PI 18:0_20:5

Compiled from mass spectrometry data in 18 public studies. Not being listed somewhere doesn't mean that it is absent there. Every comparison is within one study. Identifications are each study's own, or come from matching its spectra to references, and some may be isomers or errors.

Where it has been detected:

liver (Mus musculus): 5 studies
right ventricle (Ovis aries): 2 studies
skeletal muscle (Danio rerio): 1 study
whole body (Haemonchus contortus): 1 study
subcutaneous adipose tissue (Homo sapiens): 1 study
visceral adipose tissue (Homo sapiens): 1 study
A549 cells (Homo sapiens): 1 study
A549 cells (Homo sapiens with Rickettsia parkeri): 1 study
Hep3B cells (Homo sapiens): 1 study
RCC4 cells (Homo sapiens): 1 study
MCF10A cells (Homo sapiens): 1 study
adrenal gland (Mus musculus): 1 study
small intestine (Mus musculus): 1 study
white adipose tissue (Mus musculus): 1 study
lung airways (Mus musculus): 1 study
liver tumor (Mus musculus): 1 study
CD8+ T cells (Mus musculus): 1 study
spleen (Myotis lucifugus): 1 study
spleen (Myotis lucifugus with Pseudogymnoascus destructans): 1 study

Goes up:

Fads2 knockout vs wild type, in adrenal gland of 8-10 week old male C57BL/6J mice: 4.4× (n=3)
outer layer of 3D spheroid vs 2D monolayer, in human HCT 116 colon carcinoma cells: 1.6× (n=4)
Fads2 knockout vs wild type, in liver of 8-10 week old male C57BL/6J mice: 5.7× (n=3)
acute 1% CCl4 vs olive oil control, in liver of adult male mice: 1.6× (n=6)
acute 5% CCl4 vs olive oil control, in liver of adult male mice: 2.3× (n=6)
omega-6/omega-3 ratio 1:2 vs 1:1 supplementation, in wild-type cells, in human MCF-10A mammary epithelial cells: 2.1× (n=5)
omega-6/omega-3 ratio 1:2 vs 1:1 supplementation, in PIK3CA H1047R/+ cells, in human MCF-10A mammary epithelial cells: 1.7× (n=5)
Fads2 knockout vs wild type, in small intestine of 8-10 week old male C57BL/6J mice: 3× (n=3)
Fads2 knockout vs wild type, in white adipose tissue of 8-10 week old male C57BL/6J mice: 2.8× (n=3)

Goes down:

phosphoethanolamine (5 days) vs control medium, in activated OT-I CD8+ T cells from mice expanded in culture: 1.8× (n=5)
omega-6/omega-3 ratio 10:1 vs 1:1 supplementation, in wild-type cells, in human MCF-10A mammary epithelial cells: 160000× (n=5)
omega-6/omega-3 ratio 10:1 vs 1:1 supplementation, in PIK3CA H1047R/+ cells, in human MCF-10A mammary epithelial cells: 39× (n=5)